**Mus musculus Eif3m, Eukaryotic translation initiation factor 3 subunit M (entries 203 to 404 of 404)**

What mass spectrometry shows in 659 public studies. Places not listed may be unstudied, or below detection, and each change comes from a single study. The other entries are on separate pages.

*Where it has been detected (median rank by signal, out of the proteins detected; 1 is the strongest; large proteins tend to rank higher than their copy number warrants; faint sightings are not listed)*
- splenic CD4+ T cells	#970 of 1700 (1 study)
- skeletal muscle fibers	#1000 of 1800 (1 study)
- lung	#1800 of 5700 (18 studies, middle half 1600 to 2200)
- liver	#1700 of 5200 (75 studies, middle half 1400 to 2100)
- soleus muscle	#1600 of 4500 (4 studies, 1200 to 1900)
- pancreatic cancer organoids	#1700 of 5100 (1 study)
- thoracic aorta	#2100 of 7900 (1 study)
- tibialis anterior muscle	#1300 of 3000 (1 study)
- C2C12 myoblasts	#1000 of 1700 (1 study)
- forearm bone	#2000 of 6400 (1 study)
- lung tumor-derived cells	#1000 of 1800 (1 study)
- metaphase II oocytes	#990 of 1600 (1 study)
- dentate gyrus granule cell layer	#1500 of 3700 (1 study)
- colon (Mus musculus with Citrobacter rodentium)	#1700 of 4700 (1 study)
- neural retina	#2000 of 6200 (2 studies, 1500 to 2400)
- cortical neurons	#1800 of 5500 (7 studies, 930 to 3400)
- calvaria	#1700 of 4600 (1 study)
- prostate	#1400 of 3100 (2 studies, 1300 to 1500)
- macrophages	#1900 of 5500 (2 studies, 1600 to 2100)
- Hoxb8-FL cells	#1300 of 2600 (1 study)
- cecum	#1700 of 4200 (1 study)
- colon epithelial cells	#1800 of 4700 (5 studies, 480 to 2400)
- hippocampal CA pyramidal cell layer	#1600 of 3800 (1 study)
- corpus callosum	#1900 of 5100 (2 studies, 1500 to 2300)
- blood basophils	#1600 of 3700 (1 study)
- muscle stem cells	#2000 of 5900 (2 studies, 1700 to 2300)
- kidney	#1900 of 5200 (24 studies, middle half 1400 to 2400)
- brainstem	#1900 of 5000 (2 studies, 910 to 2800)
- gonadal adipose tissue	#2200 of 6400 (1 study)
- olfactory bulb	#2000 of 5200 (2 studies, 1400 to 2500)
- hippocampal slice culture	#1100 of 1800 (1 study)
- skeletal muscle	#1700 of 3800 (9 studies, middle half 1600 to 2000)
- femur	#2200 of 6200 (1 study)
- glomerular endothelial cells	#1800 of 4000 (1 study)
- liver endothelial cells	#1800 of 4100 (1 study)
- RIL-175 cells	#1200 of 1900 (1 study)
- GT1-7 cells	#1700 of 3700 (1 study)
- mast cells	#2300 of 6600 (1 study)
- muscle	#1700 of 3500 (2 studies, 1500 to 1900)
- sublingual gland	#1800 of 3900 (1 study)
- Y1 cells	#1700 of 3400 (1 study)
- J774A.1 cells	#2200 of 5900 (1 study)
- mesangial cells	#1700 of 3500 (1 study)
- primary hepatocytes	#2000 of 4900 (2 studies, 1800 to 2300)
- nucleus pulposus	#1900 of 4300 (1 study)
- bone marrow-derived dendritic cells	#1600 of 2900 (2 studies, 1400 to 1800)
- subcutaneous white adipose tissue	#2300 of 6100 (3 studies, 2200 to 2600)
- pelvis	#2300 of 6100 (1 study)
- cerebral cortex	#2200 of 5600 (12 studies, middle half 1900 to 2500)
- brain	#2300 of 5700 (34 studies, middle half 1800 to 2900)
- synovial fluid	#1400 of 2000 (1 study)
- thalamus	#2900 of 8800 (1 study)
- hypothalamus	#2500 of 6700 (4 studies, 1600 to 3200)
- aortic root	#1500 of 2400 (1 study)
- tenocytes	#2400 of 6200 (1 study)
- MEF cells	#2200 of 5100 (1 study)
- kidney (Mus musculus with Mouse kidney parvovirus)	#1400 of 2100 (1 study)
- heart infarct border zone	#1700 of 2900 (1 study)
- heart	#2100 of 4300 (24 studies, middle half 1400 to 2300)
- C2C12 myotubes	#1900 of 3700 (4 studies, 1100 to 2700)
- retina	#2400 of 5800 (7 studies, 1600 to 2800)
- cortical astrocytes	#2600 of 6500 (1 study)
- cultured hippocampal neurons	#2100 of 4400 (1 study)
- left ventricle	#2200 of 4800 (3 studies, 1600 to 2400)
- frontal cortex	#2400 of 5400 (2 studies, 2100 to 2700)
- full-grown oocytes	#1900 of 3200 (2 studies, 880 to 2800)
- prefrontal cortex	#2600 of 6200 (3 studies, 1600 to 2800)
- 4-cell embryo	#2000 of 3600 (2 studies, 1100 to 2900)
- cerebellum	#2700 of 6300 (6 studies, 810 to 4200)
- hippocampus	#2300 of 4800 (31 studies, middle half 1800 to 3000)
- naive CD4+ T cells	#2100 of 3800 (3 studies, 800 to 2500)
- bone marrow-derived dendritic cells (Mus musculus with Murine coronavirus)	#1700 of 2600 (1 study)
- striatum	#2700 of 6500 (5 studies, 2000 to 3100)
- mini-oocytes	#2700 of 6000 (1 study)
- blood plasma	#1700 of 2400 (1 study)
- adipose tissue	#2800 of 6500 (1 study)
- glomerulus	#2600 of 5300 (2 studies, 1200 to 3900)
- small intestine epithelium	#2300 of 4200 (2 studies, 1800 to 2900)
- alveolar type 2 cells	#2200 of 3700 (1 study)
- saliva	#1900 of 2700 (1 study)
- liver sinusoidal endothelial cells	#2900 of 6500 (1 study)
- nucleus accumbens	#2700 of 5400 (1 study)
- lineage-negative bone marrow cells	#2300 of 4000 (1 study)
- forebrain excitatory neurons	#2600 of 4700 (1 study)
- sperm	#2500 of 4600 (2 studies, 2100 to 3000)
- cortical GFP-negative cells	#2400 of 3900 (2 studies, 2100 to 2700)
- late 2-cell embryo	#2800 of 5200 (2 studies, 2600 to 3000)
- heart left ventricle	#2800 of 5000 (3 studies, 1900 to 2900)
- circle of Willis	#2500 of 4000 (1 study)
- colon epithelium (Mus musculus with Citrobacter rodentium)	#3100 of 6300 (1 study)
- astrocytes	#3300 of 6800 (2 studies, 3100 to 3500)
- cortex	#3000 of 5400 (2 studies, 1600 to 4300)
- MII oocytes	#2900 of 5200 (3 studies, 920 to 3100)
- late 1-cell embryo	#3200 of 5200 (2 studies, 3000 to 3400)
- midbrain	#3500 of 5100 (1 study)

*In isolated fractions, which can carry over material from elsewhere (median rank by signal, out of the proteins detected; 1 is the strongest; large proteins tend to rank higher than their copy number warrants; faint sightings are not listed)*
- J774 macrophages, light membranes	#110 of 3100 (1 study)
- bone marrow-derived dendritic cells, phagosomes	#130 of 2300 (1 study)
- neocortex, 80S ribosomes	#140 of 2200 (1 study)
- bone marrow, cytoplasm	#450 of 7300 (1 study)
- forebrain, ribosome-enriched fraction	#110 of 400 (1 study)
- C2C12 cells, cytoplasm	#450 of 6900 (1 study)
- embryonic stem cells, nucleus	#460 of 5400 (2 studies, 250 to 660)
- macrophages, ribosomes	#250 of 1400 (1 study)
- neocortex, polysomes	#310 of 2000 (1 study)
- cortical neuron soma, soma	#570 of 5800 (1 study)
- embryonic stem cells, ribosome-associated proteins	#220 of 730 (1 study)
- cerebral cortex, cytosol	#740 of 8200 (1 study)
- cortical neurons, membranes	#380 of 1900 (1 study)
- embryonic stem cells, cytosol	#520 of 3300 (1 study)
- hippocampus, cytosol	#810 of 7800 (1 study)
- brain endothelial cells, extracellular vesicles	#670 of 4900 (1 study)
- pancreas, soluble fraction	#680 of 4000 (1 study)
- embryonic fibroblasts, membranes	#660 of 3700 (1 study)
- pancreatic cancer cells, culture medium	#600 of 2800 (1 study)
- small intestinal epithelial cells, cytosol	#820 of 4900 (1 study)
- cortical cultures, culture medium (Mus musculus with Human alphaherpesvirus 1)	#600 of 2600 (1 study)
- lung, nuclear extract	#1100 of 7400 (1 study)
- cortical cultures, culture medium	#640 of 2500 (1 study)
- brain, nucleus	#710 of 3100 (1 study)
- embryonic fibroblasts, cytoplasm	#580 of 2000 (1 study)
- gonadal white adipocytes, culture medium	#1100 of 6900 (1 study)
- liver, nuclear extract	#1100 of 6500 (1 study)
- mesothelial cells, cytosol	#900 of 4200 (1 study)
- kidney, nuclear extract	#1200 of 7200 (1 study)
- T-cell blasts, exosomes	#840 of 3500 (1 study)
- liver, cytoplasm	#1200 of 6600 (1 study)
- 9091 pancreatic cancer cells, culture medium	#790 of 2700 (1 study)
- bone marrow, membranes	#1400 of 8500 (1 study)
- heart left ventricle, soluble fraction	#950 of 3800 (1 study)
- cancer-associated fibroblasts, culture medium	#910 of 3400 (1 study)
- C2C12 cells, nucleus	#1200 of 5800 (1 study)
- gastrocnemius muscle, soluble fraction	#1000 of 4300 (1 study)
- astrocytes, culture medium	#940 of 3400 (1 study)
- bone marrow neutrophils, neutrophil extracellular traps	#1200 of 4600 (1 study)
- bone marrow neutrophils, neutrophil extracellular traps (Mus musculus with SFTS virus)	#1100 of 4200 (1 study)
- primary myoblasts, cytoplasm	#1100 of 3800 (1 study)
- stem cells, chromatin	#1200 of 4300 (1 study)
- small intestinal epithelial cells, membranes	#1600 of 6400 (1 study)
- cerebral cortex, synaptosomes	#1800 of 8100 (1 study)
- inferior colliculus, synaptosome-enriched P2 fraction	#1400 of 4700 (1 study)
- hippocampus, synaptosomes	#2000 of 8100 (1 study)
- brain microvessels, microvascular fragments	#2100 of 9100 (1 study)
- striatum, synaptosomes	#2300 of 7800 (1 study)

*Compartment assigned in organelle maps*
- cytosol	RAW264.7 cells

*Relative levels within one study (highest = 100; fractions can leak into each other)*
- blastocyst 100, morula 54, germinal vesicle oocytes 27, metaphase II oocytes 22, down to 2-cell embryo 10
- left atrium 100, right atrium 88, right ventricle 69, left ventricle 6
- liver 100, kidney 53, brain 50
- thymus 100, spleen 80, lung 25, kidney 12
- blastocyst 100, morula 75, 8-cell embryo 63, late 2-cell embryo 47, down to late 1-cell embryo 34
- BV-2 cells 100, cultured microglia 61, microglia 28
- liver 100, kidney 74, brain 55
- small intestine 100, bone marrow 94, spleen 87, stomach 64, down to heart 32
- fractions of neural stem cells: cytosol 100, whole 63, nucleus 17
- fractions of 4T1 cells: 2800 g pellet 100, large extracellular vesicles 48, blebbisomes 36, small extracellular vesicles 28, down to motile vesicles 6

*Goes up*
- primary B cells from mouse lymph nodes, activated in culture; LPS + IL-4 stimulation vs naive: 2.6-fold (n=3)
- primary B cells from mouse lymph nodes; activated vs naive: 2.3-fold (n=3)
- CD19+ B cells sorted from lymph nodes of adult C57BL/6 mice; LPS and IL-4 (24 h) vs naive: 1.9-fold (n=3)
- B cells purified from lymph nodes of adult C57BL/6 mice; anti-IgM (40 h) vs naive: 2.2-fold (n=3)
- B cells purified from lymph nodes of adult C57BL/6 mice; anti-IgM + anti-CD40 (40 h) vs naive: 2.5-fold (n=3)
- B cells purified from lymph nodes of adult C57BL/6 mice; anti-IgM + anti-CD40 + IL-4 (40 h) vs naive: 2-fold (n=3)
- B cells purified from lymph nodes of adult C57BL/6 mice; anti-IgM + IL-4 (40 h) vs naive: 1.5-fold (n=3)
- CD8+ T cells from wild-type mice; CD3/CD28 stimulation for 48 h vs not stimulated, Foxk1 knockout: 2.1-fold (n=4)
- EpCAM+ colonic epithelial cells sorted from distal colon of C57BL/6 mice; wild-type C. rodentium-attached cells (6 dpi) vs uninfected: 1.4-fold (n=3)
- heart tissue of mice; heterozygous Chchd10 mutant knock-in vs wild type: 1.4-fold (n=4)
- mouse oocytes and pre-implantation embryos, zona pellucida removed; morula vs 8-cell embryo: 2.7-fold (n=2)
- naive CD4+ T cells purified from spleens of mice; 24 h activation with anti-CD3/CD28 vs resting, young mice: 2.2-fold (n=3)
- primary hepatocytes isolated from liver of adult male C57BL/6NTac mice and 2D-cultured vs liver of adult male C57BL/6NTac mice; 24 h 2D culture of primary hepatocytes vs whole liver: 2.2-fold (n=8)
- flow-sorted splenic CD4+ T cells from Plasmodium chabaudi-infected mice at day 6 of infection; activated (CD11a-positive) vs control (CD11a-negative) CD4+ T cells, in P2rx7 knockout mice: 1.7-fold (n=3)
- tears of adult female mice; corneal abrasion (18 h) vs basal, in Pax6+/+ mice: 1.7-fold (n=5)

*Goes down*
- primary B cells from mouse lymph nodes, activated in culture; rapamycin vs no rapamycin, both with anti-IgM + anti-CD40 + IL-4: 1.7-fold (n=3)
- brain of C57BL/6J mice; 4 weeks vs 1 week of age: 1.7-fold (n=9)
- hippocampus of 10-week-old male mice; CMTR1 conditional knockout (Emx1-Cre) vs wild type: 1.4-fold (n=4)
- neutrophils differentiated from mouse Hoxb8 cells for 4 days vs mouse Hoxb8 cell-derived progenitors, before differentiation; day 4 neutrophils vs day 0 progenitors, control cells: 1.5-fold (n=3)
- cultured primary mouse mast cells; IL-4 vs untreated: 1.6-fold (n=4)
- cultured primary mouse mast cells; IgE and IL-4 vs untreated: 1.8-fold (n=4)
- neocortex lysate of CD-1 mice; E15.5 vs E14: 1.6-fold (n=3)

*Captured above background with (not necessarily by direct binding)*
- brain tissue of wild-type and R6/2 Huntington's disease model mice, co-immunoprecipitation; anti-RBM5 rabbit antibody pull-down vs no-antibody control, wild type: quantified only in WT RBM5 rabbit Ab (n=4)
- streptavidin pull-downs of biotin-tetrazine clicked proteins from mouse DC2.4 dendritic cells; 10 µM sterculic acid vs vehicle, no LPS: 2.1-fold (n=3)
- streptavidin pull-downs of biotin-tetrazine clicked proteins from mouse DC2.4 dendritic cells; 10 µM sterculic acid vs vehicle, both after 100 ng/mL LPS for 24 h: 2.1-fold (n=3)
- nuclear extracts of mouse embryonic stem cells incubated with beads; Klf2 pull-down vs control pull-down: 2.7-fold (n=2, technical repeats)
- anti-FLAG pull-downs from Eif4a2-knockout mouse embryonic stem cells; FLAG-Eif4a2 isoform 1 pull-down vs empty FLAG vector: 14-fold (n=3)
- benzonase-treated chromatin immunoprecipitates from formaldehyde-crosslinked liver of C57BL/6N mice; BMAL1 pull-down vs IgG control, with benzonase: 2.6-fold (n=4)
- immunoprecipitates from mouse olfactory bulb extract; anti-α1 IP vs anti-Gria2/3 control IP: 2.4-fold (n=4)
- nucleic acid affinity pull-downs from lysates of mouse RAW 264.7 macrophages; 5' cap0 ssRNA vs 5' hydroxyl ssRNA: 14-fold (n=4)
- nucleic acid affinity pull-downs from lysates of mouse RAW 264.7 macrophages; 5' cap1 ssRNA vs 5' hydroxyl ssRNA: 4.6-fold (n=4)

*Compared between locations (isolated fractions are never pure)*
- extracellular vesicles from mouse 4T1 breast cancer cells; MoVes vs small EVs: 4.6-fold lower (n=3)
- extracellular vesicles from mouse 4T1 breast cancer cells; MoVes vs large EVs: 9.7-fold lower (n=3)
- Mus musculus; dorsal spinal cord vs dorsal root ganglia: 1.6-fold lower (n=6)
- Mus musculus; kidney vs brain: 1.3-fold higher (n=2)
- Mus musculus nuclear extract; kidney vs liver, ZT7: 1.9-fold lower (n=3)
- heart tissue of mice; left atrium vs left ventricle: 14-fold higher (n=3)
- Mus musculus; liver vs brain: 2-fold higher (n=2)
- Mus musculus; liver vs brain: 1.8-fold higher (n=2)
- Mus musculus; lung vs kidney: 1.6-fold higher (n=3)
- Mus musculus nuclear extract; lung vs liver, ZT7: 1.9-fold lower (n=3)
- mouse neural stem cells; nucleus vs whole cell input: 3.8-fold lower (n=4)
- mouse neural stem cells; nucleus vs cytosol: 5.8-fold lower (n=4)
- Mus musculus T-cell blasts; TIS vs parental cell lysate: 8.8-fold lower (n=3)
- Mus musculus T-cell blasts; exosomes vs parental cell lysate: 81-fold lower (n=3)
- Mus musculus T-cell blasts; TIS vs parental cell lysate: 33-fold lower (n=3)
- Mus musculus T-cell blasts; exosomes vs parental cell lysate: 1.5-fold lower (n=3)

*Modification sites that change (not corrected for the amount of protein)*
- S337 phosphorylation (Q99JX4): mouse Ba/F3 pro-B cells expressing JAK2 V617F; Ybx1 shRNA knockdown vs non-targeting shRNA: 4.7-fold lower (n=4)